# tcp11l1 (T-complex 11 (Mouse)-like 1) in Danio rerio [Q58EK1]

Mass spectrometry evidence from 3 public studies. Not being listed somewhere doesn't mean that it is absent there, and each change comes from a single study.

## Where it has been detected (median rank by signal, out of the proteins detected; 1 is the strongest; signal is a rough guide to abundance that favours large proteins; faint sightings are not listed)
• atrium — no. 1100 of 5300 (1 study)
• ventricle — no. 1500 of 5000 (1 study)
• sperm — no. 2400 of 4700 (1 study)
• PAC2 cells — no. 4200 of 6400 (1 study)